## TGGT1_222970 (putative inositol(myo)-1(or 4)-monophosphatase 2), Toxoplasma gondii

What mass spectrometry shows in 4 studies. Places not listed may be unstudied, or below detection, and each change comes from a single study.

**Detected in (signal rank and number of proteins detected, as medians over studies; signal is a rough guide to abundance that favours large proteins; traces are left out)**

- tachyzoites  no. 1600 of 4400 (3 studies, 1300 to 2100)
- cultured cells  no. 1500 of 2600 (1 study)

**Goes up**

- iron depletion (deferoxamine) vs control [Toxoplasma gondii GT1 tachyzoites purified from infected human foreskin fibroblast cultures]: 1.7x (n=3)